# pepP Xaa-Pro aminopeptidase, Escherichia coli

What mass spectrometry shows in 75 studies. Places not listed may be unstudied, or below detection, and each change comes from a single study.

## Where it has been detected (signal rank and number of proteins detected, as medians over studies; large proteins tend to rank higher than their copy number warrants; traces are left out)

- cultured cells (Escherichia coli with Piromyces finnis) — rank 220 of 1600 (1 study)
- cultured cells (Escherichia coli with Escherichia virus T7) — rank 460 of 2700 (1 study)
- cultured cells (Escherichia coli with Escherichia phage hildybeyeler) — rank 530 of 2400 (1 study)
- cultured cells — rank 500 of 1700 (65 studies, middle half 400 to 620)
- biofilm — rank 670 of 2100 (2 studies, 490 to 850)
- cultured cells (Escherichia coli with Eggerthella lenta) — rank 540 of 1300 (1 study)
- adhered cells — rank 500 of 1000 (1 study)

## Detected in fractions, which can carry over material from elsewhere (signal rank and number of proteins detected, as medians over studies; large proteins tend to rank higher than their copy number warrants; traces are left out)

- cultured cells, soluble high molecular weight fraction — rank 180 of 1800 (1 study)
- culture medium (Escherichia phage lambda with Escherichia coli) — rank 290 of 1500 (1 study)
- cultured cells, soluble fraction — rank 480 of 2100 (1 study)

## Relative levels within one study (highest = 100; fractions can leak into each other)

- fractions of cultured cells: Tris-soluble fraction 100

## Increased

- extraintestinal pathogenic Escherichia coli strain UTI89 grown in LB to mid-log phase; miaA deletion vs wild type: 1.8× (n=3)
- Escherichia coli K-12 DH5α cells grown in M9LB medium; exponential phase vs lag phase: 1.5× (n=3)

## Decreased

- Escherichia coli K-12 cells; editing-deficient IleRS vs wild-type IleRS, both with clpB deletion and valine added: 2.1× (n=4)
- Escherichia coli K-12 cells; valine added vs no addition, editing-deficient IleRS with clpB deletion: 1.8× (n=4)
- Escherichia coli K-12 cells; valine added vs no addition, editing-deficient IleRS: 1.7× (n=4)
- Escherichia coli K-12 cells; norvaline added vs no addition, editing-deficient IleRS: 1.5× (n=4)
- Escherichia coli K-12 cells growing in LB; 90 min outgrowth vs stationary phase (0 min): 2.9× (n=2)
- Escherichia coli ATCC 25922 cells grown in LB to early stationary phase; corramycin (0.125x MIC) vs DMSO: 1.8× (n=4)

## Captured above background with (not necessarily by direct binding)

- anti-FLAG pull-downs from Escherichia coli K12 lysate with TEV elution; RpoB-SPA pull-down vs untagged K12 mock pull-down: 9.1× (n=3, technical repeats)
- streptavidin pull-downs from wild-type Escherichia coli cell lysate; Ap3A photoaffinity probe vs control compound con-1: 11× (n=3)
- streptavidin pull-downs from wild-type Escherichia coli cell lysate; Ap4A photoaffinity probe vs control compound con-1: 8.7× (n=3)

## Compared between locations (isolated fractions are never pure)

- Escherichia coli K-12 MG1655 cells grown in LB to early stationary phase; Tris/Triton X-100-soluble fraction vs Tris-soluble fraction: quantified only in Tris-soluble (n=3)